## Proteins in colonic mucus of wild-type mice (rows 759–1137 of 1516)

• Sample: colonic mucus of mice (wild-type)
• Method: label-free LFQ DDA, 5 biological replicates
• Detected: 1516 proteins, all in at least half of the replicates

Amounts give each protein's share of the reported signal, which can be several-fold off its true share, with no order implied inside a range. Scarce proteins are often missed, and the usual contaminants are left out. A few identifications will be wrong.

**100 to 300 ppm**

| symbol | name |
| --- | --- |
| Aacs | Acetoacetyl-CoA synthetase |
| Acadvl | Very long-chain specific acyl-CoA dehydrogenase, mitochondrial |
| Appl2 | DCC-interacting protein 13-beta |
| Arfgap3 | ADP-ribosylation factor GTPase-activating protein 3 |
| Arpin | Arpin |
| Bdh1 | D-beta-hydroxybutyrate dehydrogenase, mitochondrial |
| Capn1 | Calpain-1 catalytic subunit |
| Cbx3 | Chromobox protein homolog 3 |
| Ccar2 | Cell cycle and apoptosis regulator protein 2 |
| Csrp1 | Cysteine and glycine-rich protein 1 |
| Eif3h | Eukaryotic translation initiation factor 3 subunit H |
| Eif3j1/Eif3j2 | Eukaryotic translation initiation factor 3 subunit J-A |
| Elavl1 | ELAV-like protein 1 |
| Eps8l2 | Epidermal growth factor receptor kinase substrate 8-like protein 2 |
| Esd | S-formylglutathione hydrolase |
| Fus | RNA-binding protein FUS |
| Gipc2 | PDZ domain-containing protein GIPC2 |
| Glrx3 | Glutaredoxin-3 |
| Gpd1l | Glycerol-3-phosphate dehydrogenase 1-like protein |
| Gsta4 | Glutathione S-transferase A4 |
| H2-Aa | H-2 class II histocompatibility antigen, A-U alpha chain |
| Hnrnph2 | Heterogeneous nuclear ribonucleoprotein H2 |
| Hsd11b2 | 11-beta-hydroxysteroid dehydrogenase type 2 |
| Macroh2a1 | Core histone macro-H2A.1 |
| Mat2b | Methionine adenosyltransferase 2 subunit beta |
| Me2 | NAD-dependent malic enzyme, mitochondrial |
| Nt5c3a | Cytosolic 5'-nucleotidase 3A |
| Ociad2 | OCIA domain-containing protein 2 |
| Osbp | Oxysterol-binding protein 1 |
| Papss1 | Bifunctional 3'-phosphoadenosine 5'-phosphosulfate synthase 1 |
| Pcca | Propionyl-CoA carboxylase alpha chain, mitochondrial |
| Pof1b | Protein POF1B |
| Prdx3 | Thioredoxin-dependent peroxide reductase, mitochondrial |
| Psmc5 | 26S proteasome regulatory subunit 8 |
| Retnlb | Resistin-like beta |
| Rpl37a | Large ribosomal subunit protein eL43 |
| Slc25a24 | Mitochondrial adenyl nucleotide antiporter SLC25A24 |
| Snrnp70 | U1 small nuclear ribonucleoprotein 70 kDa |
| Srsf1 | Serine/arginine-rich splicing factor 1 |
| Strap | Serine-threonine kinase receptor-associated protein |
| Sub1 | Activated RNA polymerase II transcriptional coactivator p15 |
| Sucla2 | Succinate--CoA ligase [ADP-forming] subunit beta, mitochondrial |
| Tbca | Tubulin-specific chaperone A |
| Ttr | Transthyretin |
| Ugt2b34 | UDP-glucuronosyltransferase |

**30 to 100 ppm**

| gene name | description |
| --- | --- |
| Aars1 | Alanine--tRNA ligase, cytoplasmic |
| Abce1 | ATP-binding cassette sub-family E member 1 |
| Abcf1 | ATP-binding cassette sub-family F member 1 |
| Abi1 | Abl interactor 1 |
| Acin1 | Apoptotic chromatin condensation inducer in the nucleus |
| Acox1 | Peroxisomal acyl-coenzyme A oxidase 1 |
| Acp1 | Low molecular weight phosphotyrosine protein phosphatase |
| Acsm3 | Acyl-coenzyme A synthetase ACSM3, mitochondrial |
| Acy1 | Aminoacylase-1 |
| Ada | Adenosine deaminase |
| Add1 | Alpha-adducin |
| Adss2 | Adenylosuccinate synthetase isozyme 2 |
| Ahsa1 | Activator of 90 kDa heat shock protein ATPase homolog 1 |
| Akr7a2 | Aflatoxin B1 aldehyde reductase member 2 |
| Aldh18a1 | Delta-1-pyrroline-5-carboxylate synthase |
| Aldoc | Fructose-bisphosphate aldolase C |
| Anks4b | Ankyrin repeat and SAM domain-containing protein 4B |
| Anp32b | Acidic leucine-rich nuclear phosphoprotein 32 family member B |
| Ap1m2 | AP-1 complex subunit mu-2 |
| Ap3b1 | AP-3 complex subunit beta-1 |
| Aprt | Adenine phosphoribosyltransferase |
| Arf1/Arf3/Arf2 | ADP-ribosylation factor 1 |
| Arhgap17 | Rho GTPase-activating protein 17 |
| Arhgef16 | Rho guanine nucleotide exchange factor 16 |
| As3mt | Arsenite methyltransferase |
| Asl | Argininosuccinate lyase |
| Atp2b1 | Plasma membrane calcium-transporting ATPase 1 |
| Atp6v1b2 | V-type proton ATPase subunit B, brain isoform |
| Atp6v1e1/Atp6v1e2 | V-type proton ATPase subunit E 1 |
| Atp6v1g1 | V-type proton ATPase subunit G 1 |
| B3gnt7 | UDP-GlcNAc:betaGal beta-1,3-N-acetylglucosaminyltransferase 7 |
| B4galnt2 | Beta-1,4 N-acetylgalactosaminyltransferase 2 |
| Bclaf1 | Bcl-2-associated transcription factor 1 |
| Blvra | Biliverdin reductase A |
| Bola1 | BolA-like protein 1 |
| Btf3l4 | Transcription factor BTF3 homolog 4 |
| C1qbp | Complement component 1 Q subcomponent-binding protein, mitochondrial |
| Cab39 | Calcium-binding protein 39 |
| Cand1 | Cullin-associated NEDD8-dissociated protein 1 |
| Carhsp1 | Calcium-regulated heat stable protein 1 |
| Casp3 | Caspase-3 |
| Cat | Catalase |
| Cd177 | CD177 antigen |
| Cd74 | H-2 class II histocompatibility antigen gamma chain |
| Cdhr2 | Cadherin-related family member 2 |
| Cenpv | Centromere protein V |
| Ces2e | Pyrethroid hydrolase Ces2e |
| Cfd | Complement factor D |
| Cfl2 | Cofilin-2 |
| Chd4 | Chromodomain-helicase-DNA-binding protein 4 |
| Chmp1a | Charged multivesicular body protein 1a |
| Chmp1b2 | Charged multivesicular body protein 1B2 |
| Chmp2a | Charged multivesicular body protein 2a |
| Chp1 | Calcineurin B homologous protein 1 |
| Cisd1 | CDGSH iron-sulfur domain-containing protein 1 |
| Clic5 | Chloride intracellular channel protein 5 |
| Clta | Clathrin light chain A |
| Clybl | Citramalyl-CoA lyase, mitochondrial |
| Cnnm4 | Metal transporter CNNM4 |
| Coa3 | Cytochrome c oxidase assembly factor 3 homolog, mitochondrial |
| Cops4 | COP9 signalosome complex subunit 4 |
| Copz1 | Coatomer subunit zeta-1 |
| Coro2a | Coronin-2A |
| Cpne3 | Copine-3 |
| Creld2 | Protein disulfide isomerase Creld2 |
| Crk | Adapter molecule crk |
| Cryl1 | Lambda-crystallin homolog |
| Csde1 | Cold shock domain-containing protein E1 |
| Ddb1 | DNA damage-binding protein 1 |
| Ddi2 | Protein DDI1 homolog 2 |
| Ddost | Dolichyl-diphosphooligosaccharide--protein glycosyltransferase 48 kDa subunit |
| Ddx17 | Probable ATP-dependent RNA helicase DDX17 |
| Dek | Protein DEK |
| Dhfr | Dihydrofolate reductase |
| Dhx9 | ATP-dependent RNA helicase A |
| Dnaja1 | DnaJ homolog subfamily A member 1 |
| Dnaja2 | DnaJ homolog subfamily A member 2 |
| Dnajc3 | DnaJ homolog subfamily C member 3 |
| Dnpep | Aspartyl aminopeptidase |
| Dsc2 | Desmocollin-2 |
| Dync1li1 | Cytoplasmic dynein 1 light intermediate chain 1 |
| Dync1li2 | Cytoplasmic dynein 1 light intermediate chain 2 |
| Ech1 | Delta(3,5)-Delta(2,4)-dienoyl-CoA isomerase, mitochondrial |
| Eci1 | Enoyl-CoA delta isomerase 1, mitochondrial |
| Eif2a | Eukaryotic translation initiation factor 2A |
| Eif3e | Eukaryotic translation initiation factor 3 subunit E |
| Eif3g | Eukaryotic translation initiation factor 3 subunit G |
| Eif4a3 | Eukaryotic initiation factor 4A-III |
| Eif4e | Eukaryotic translation initiation factor 4E |
| Eif5 | Eukaryotic translation initiation factor 5 |
| Eif5b | Eukaryotic translation initiation factor 5B |
| Eml2 | Echinoderm microtubule-associated protein-like 2 |
| Eml4 | Echinoderm microtubule-associated protein-like 4 |
| Erap1 | Endoplasmic reticulum aminopeptidase 1 |
| Erp29 | Endoplasmic reticulum resident protein 29 |
| Etf1 | Eukaryotic peptide chain release factor subunit 1 |
| Etfdh | Electron transfer flavoprotein-ubiquinone oxidoreductase, mitochondrial |
| Ewsr1 | RNA-binding protein EWS |
| Fabp5 | Fatty acid-binding protein 5 |
| Fam114a1 | Protein Noxp20 |
| Fam136a | Protein FAM136A |
| Fam162a | Protein FAM162A |
| Fam234a | Protein FAM234A |
| Farsa | Phenylalanine--tRNA ligase alpha subunit |
| Farsb | Phenylalanine--tRNA ligase beta subunit |
| Fbl | rRNA 2'-O-methyltransferase fibrillarin |
| Fga | Fibrinogen alpha chain |
| Fkbp2 | Peptidyl-prolyl cis-trans isomerase FKBP2 |
| Flii | Protein flightless-1 homolog |
| Fubp1 | Far upstream element-binding protein 1 |
| G3bp2 | Ras GTPase-activating protein-binding protein 2 |
| Galm | Galactose mutarotase |
| Gart | Trifunctional purine biosynthetic protein adenosine-3 |
| Gatd3 | Glutamine amidotransferase-like class 1 domain-containing protein 3, mitochondrial |
| Gbp2 | Guanylate-binding protein 2 |
| Gcc2 | GRIP and coiled-coil domain-containing protein 2 |
| Gclm | Glutamate--cysteine ligase regulatory subunit |
| Gda | Guanine deaminase |
| Gdi1 | Rab GDP dissociation inhibitor alpha |
| Ggh | Gamma-glutamyl hydrolase |
| Glul | Glutamine synthetase |
| Gm1123 | CAR-like soluble protein |
| Gmfb | Glia maturation factor beta |
| Gmppa | Mannose-1-phosphate guanylyltransferase regulatory subunit alpha |
| Gmppb | Mannose-1-phosphate guanylyltransferase catalytic subunit beta |
| Gna11 | Guanine nucleotide-binding protein subunit alpha-11 |
| Gnai2 | Guanine nucleotide-binding protein G(i) subunit alpha-2 |
| Golga2 | Golgin subfamily A member 2 |
| Golga3 | Golgin subfamily A member 3 |
| Golph3l | Golgi phosphoprotein 3-like |
| Gphn | Gephyrin |
| Gpx1 | Glutathione peroxidase 1 |
| Grb2 | Growth factor receptor-bound protein 2 |
| Grpel1 | GrpE protein homolog 1, mitochondrial |
| Gsdmd | Gasdermin-D |
| Gspt1/Gspt2 | Eukaryotic peptide chain release factor GTP-binding subunit ERF3A |
| Gsta3 | Glutathione S-transferase A3 |
| Gstm3 | Glutathione S-transferase Mu 3 |
| H2-Ab1 | H-2 class II histocompatibility antigen, A beta chain |
| H2-D1 | H-2 class I histocompatibility antigen, D-B alpha chain |
| Hao2 | 2-Hydroxyacid oxidase 2 |
| Hdac1 | Histone deacetylase 1 |
| Heph | Hephaestin |
| Hmgb3 | High mobility group protein B3 |
| Hmgcl | Hydroxymethylglutaryl-CoA lyase, mitochondrial |
| Hmgcs1 | Hydroxymethylglutaryl-CoA synthase, cytoplasmic |
| Hnrnpa0 | Heterogeneous nuclear ribonucleoprotein A0 |
| Hp1bp3 | Heterochromatin protein 1-binding protein 3 |
| Hpcal1/Hpca/Ncald | Hippocalcin-like protein 1 |
| Hsd17b10 | 3-hydroxyacyl-CoA dehydrogenase type-2 |
| Hsd17b2 | Estradiol 17-beta-dehydrogenase 2 |
| Hsd17b4 | Peroxisomal multifunctional enzyme type 2 |
| Hspa4l | Heat shock 70 kDa protein 4L |
| Idi1 | Isopentenyl-diphosphate Delta-isomerase 1 |
| Ighg2c | Ig gamma-2A chain C region secreted form |
| Igkv1-135 | Immunoglobulin kappa variable 1-135 |
| Igkv12-41 | Immunoglobulin kappa chain variable 12-41 |
| Igkv6-17 | Immunoglobulin kappa chain variable 6-17 |
| Il1rn | Interleukin-1 receptor antagonist protein |
| Impdh2 | Inosine-5'-monophosphate dehydrogenase 2 |
| Isyna1 | Inositol-3-phosphate synthase 1 |
| Itga6 | Integrin alpha-6 |
| Itgb4 | Integrin beta-4 |
| Itpa | Inosine triphosphate pyrophosphatase |
| Ivd | Isovaleryl-CoA dehydrogenase, mitochondrial |
| Jpt1 | Jupiter microtubule associated homolog 1 |
| Kgd4 | Alpha-ketoglutarate dehydrogenase component 4 |
| Khdrbs1 | KH domain-containing, RNA-binding, signal transduction-associated protein 1 |
| Lars1 | Leucine--tRNA ligase, cytoplasmic |
| Lbr | Delta(14)-sterol reductase LBR |
| Lgals3bp | Galectin-3-binding protein |
| Lin7c | Protein lin-7 homolog C |
| Lman1 | Protein ERGIC-53 |
| Lrba | Lipopolysaccharide-responsive and beige-like anchor protein |
| Lrpprc | Leucine-rich PPR motif-containing protein, mitochondrial |
| Lrrc47 | Leucine-rich repeat-containing protein 47 |
| Luc7l2 | Putative RNA-binding protein Luc7-like 2 |
| Lzic | Protein LZIC |
| Map7 | Ensconsin |
| Mars1 | Methionine--tRNA ligase, cytoplasmic |
| Mep1b | Meprin A subunit beta |
| Metap2 | Methionine aminopeptidase 2 |
| Mia3 | Transport and Golgi organization protein 1 homolog |
| Mpst | 3-mercaptopyruvate sulfurtransferase |
| Mrpl41 | Large ribosomal subunit protein mL41 |
| Msra | Mitochondrial peptide methionine sulfoxide reductase |
| Mta2 | Metastasis-associated protein MTA2 |
| Mtdh | Protein LYRIC |
| Myg1 | MYG1 exonuclease |
| Mylk | Myosin light chain kinase, smooth muscle |
| Myo5b | Unconventional myosin-Vb |
| Myo7b | Unconventional myosin-VIIb |
| Nap1l4 | Nucleosome assembly protein 1-like 4 |
| Nars1 | Asparagine--tRNA ligase, cytoplasmic |
| Nasp | Nuclear autoantigenic sperm protein |
| Ndrg1 | Protein NDRG1 |
| Ndufa5 | NADH dehydrogenase [ubiquinone] 1 alpha subcomplex subunit 5 |
| Ndufa6 | NADH dehydrogenase [ubiquinone] 1 alpha subcomplex subunit 6 |
| Ndufa7 | NADH dehydrogenase [ubiquinone] 1 alpha subcomplex subunit 7 |
| Ndufa9 | NADH dehydrogenase [ubiquinone] 1 alpha subcomplex subunit 9, mitochondrial |
| Ndufb10 | NADH dehydrogenase [ubiquinone] 1 beta subcomplex subunit 10 |
| Ndufb4 | NADH dehydrogenase [ubiquinone] 1 beta subcomplex subunit 4 |
| Ndufs1 | NADH-ubiquinone oxidoreductase 75 kDa subunit, mitochondrial |
| Ndufs3 | NADH dehydrogenase [ubiquinone] iron-sulfur protein 3, mitochondrial |
| Ndufs4 | NADH dehydrogenase [ubiquinone] iron-sulfur protein 4, mitochondrial |
| Nedd8 | Ubiquitin-like protein NEDD8 |
| Nit2 | Omega-amidase NIT2 |
| Nmi | N-myc-interactor |
| Nmt1 | Glycylpeptide N-tetradecanoyltransferase 1 |
| Oat | Ornithine aminotransferase, mitochondrial |
| Ostf1 | Osteoclast-stimulating factor 1 |
| Oxct1 | Succinyl-CoA:3-ketoacid coenzyme A transferase 1, mitochondrial |
| Oxsr1 | Serine/threonine-protein kinase OSR1 |
| Pabpn1 | Polyadenylate-binding protein 2 |
| Pafah1b1 | Platelet-activating factor acetylhydrolase IB subunit beta |
| Pak1 | Serine/threonine-protein kinase PAK 1 |
| Pcbp2 | Poly(rC)-binding protein 2 |
| Pdlim5 | PDZ and LIM domain protein 5 |
| Pdxk | Pyridoxal kinase |
| Pfdn1 | Prefoldin subunit 1 |
| Pfdn2 | Prefoldin subunit 2 |
| Pfdn6 | Prefoldin subunit 6 |
| Pgm3 | Phosphoacetylglucosamine mutase |
| Pitpna | Phosphatidylinositol transfer protein alpha isoform |
| Plgrkt | Plasminogen receptor (KT) |
| Ppif | Peptidyl-prolyl cis-trans isomerase F, mitochondrial |
| Ppm1g | Protein phosphatase 1G |
| Ppp1ca | Serine/threonine-protein phosphatase PP1-alpha catalytic subunit |
| Ppp1r12a | Protein phosphatase 1 regulatory subunit 12A |
| Ppp1r7 | Protein phosphatase 1 regulatory subunit 7 |
| Ppp2r2a | Serine/threonine-protein phosphatase 2A 55 kDa regulatory subunit B alpha isoform |
| Prep | Prolyl endopeptidase |
| Prkar2a | cAMP-dependent protein kinase type II-alpha regulatory subunit |
| Prkcd | Protein kinase C delta type |
| Psma2 | Proteasome subunit alpha type-2 |
| Psmb3 | Proteasome subunit beta type-3 |
| Psmb4 | Proteasome subunit beta type-4 |
| Psmb7 | Proteasome subunit beta type-7 |
| Psmb9 | Proteasome subunit beta type-9 |
| Psmd1 | 26S proteasome non-ATPase regulatory subunit 1 |
| Psmd12 | 26S proteasome non-ATPase regulatory subunit 12 |
| Psmd7 | 26S proteasome non-ATPase regulatory subunit 7 |
| Psmd9 | 26S proteasome non-ATPase regulatory subunit 9 |
| Ptgr1 | Prostaglandin reductase 1 |
| Ptpa | Serine/threonine-protein phosphatase 2A activator |
| Purb | Transcriptional regulator protein Pur-beta |
| Pzp | Pregnancy zone protein |
| Qars1 | Glutamine--tRNA ligase |
| Rab10 | Ras-related protein Rab-10 |
| Rab18 | Ras-related protein Rab-18 |
| Rab1b | Ras-related protein Rab-1B |
| Rab5c | Ras-related protein Rab-5C |
| Rabep2 | Rab GTPase-binding effector protein 2 |
| Rac1 | Ras-related C3 botulinum toxin substrate 1 |
| Ralb | Ras-related protein Ral-B |
| Rbbp4 | Histone-binding protein RBBP4 |
| Rfk | Riboflavin kinase |
| Rnasel | 2-5A-dependent ribonuclease |
| Rnpep | Aminopeptidase B |
| Rock2 | Rho-associated protein kinase 2 |
| Rps27l | Small ribosomal subunit protein eS27-like |
| RTRAF | RNA transcription, translation and transport factor protein |
| Ruvbl1 | RuvB-like 1 |
| Ruvbl2 | RuvB-like 2 |
| S100a16 | Protein S100-A16 |
| Sae1 | SUMO-activating enzyme subunit 1 |
| Safb | Scaffold attachment factor B1 |
| Sarnp | SAP domain-containing ribonucleoprotein |
| Sbds | Ribosome maturation protein SBDS |
| Scamp2 | Secretory carrier-associated membrane protein 2 |
| Sec13 | Protein SEC13 homolog |
| Sec23b | Protein transport protein Sec23B |
| Sec24c | SEC24 homolog C, COPII coat complex component |
| Septin11 | Septin-11 |
| Septin2 | Septin-2 |
| Septin9 | Septin-9 |
| Serpina1b | Alpha-1-antitrypsin 1-2 |
| Serpinc1 | Antithrombin-III |
| Sf1 | Splicing factor 1 |
| Sf3a1 | Splicing factor 3A subunit 1 |
| Sf3b2 | Splicing factor 3B subunit 2 |
| Sgta | Small glutamine-rich tetratricopeptide repeat-containing protein alpha |
| Slc12a2 | Solute carrier family 12 member 2 |
| Slc26a3 | Chloride anion exchanger |
| Slk | STE20-like serine/threonine-protein kinase |
| Smc1a | Structural maintenance of chromosomes protein 1A |
| Snrpa | U1 small nuclear ribonucleoprotein A |
| Snrpd2 | Small nuclear ribonucleoprotein Sm D2 |
| Snx3 | Sorting nexin-3 |
| Srp54 | Signal recognition particle subunit SRP54 |
| Srp72 | Signal recognition particle subunit SRP72 |
| Srrt | Serrate RNA effector molecule homolog |
| Srsf3 | Serine/arginine-rich splicing factor 3 |
| Srsf6 | Serine/arginine-rich splicing factor 6 |
| Ssb | Lupus La protein homolog |
| Stam2 | Signal transducing adapter molecule 2 |
| Stat1 | Signal transducer and activator of transcription 1 |
| Stim1 | Stromal interaction molecule 1 |
| Sugt1 | Protein SGT1 homolog |
| Sult1a1 | Sulfotransferase 1A1 |
| Sult1c2 | Sulfotransferase 1C2 |
| Syap1 | Synapse-associated protein 1 |
| Taok3 | Serine/threonine-protein kinase TAO3 |
| Tax1bp3 | Tax1-binding protein 3 |
| Tbcb | Tubulin-folding cofactor B |
| Tcof1 | Treacle protein |
| Tes | Testin |
| Tfg | TFG protein |
| Thrap3 | Thyroid hormone receptor-associated protein 3 |
| Tmed2 | Transmembrane emp24 domain-containing protein 2 |
| Tmed9 | Transmembrane emp24 domain-containing protein 9 |
| Tnks1bp1 | 182 kDa tankyrase-1-binding protein |
| Top1 | DNA topoisomerase 1 |
| Tpd52l2 | Tumor protein D54 |
| Tpm2 | Tropomyosin 2, beta |
| Tstd1 | Thiosulfate sulfurtransferase (rhodanese)-like domain containing 1 |
| Ttc38 | Tetratricopeptide repeat protein 38 |
| Tubb5 | Tubulin beta-5 chain |
| Txndc12 | Thioredoxin domain-containing protein 12 |
| Uba2 | SUMO-activating enzyme subunit 2 |
| Ufc1 | Ubiquitin-fold modifier-conjugating enzyme 1 |
| Upf1 | Regulator of nonsense transcripts 1 |
| Upp1 | Uridine phosphorylase 1 |
| Uqcrq | Cytochrome b-c1 complex subunit 8 |
| Ush1c | Harmonin |
| Usp14 | Ubiquitin carboxyl-terminal hydrolase 14 |
| Vamp3 | Vesicle-associated membrane protein 3 |
| Vapb | Vesicle-associated membrane protein-associated protein B |
| Vps35 | Vacuolar protein sorting-associated protein 35 |
| Vps4b | Vacuolar protein sorting-associated protein 4B |
| Wasf2 | Actin-binding protein WASF2 |
| Xpnpep1 | Xaa-Pro aminopeptidase 1 |
| Ybx3 | Y-box-binding protein 3 |
| Zbp1 | Z-DNA-binding protein 1 |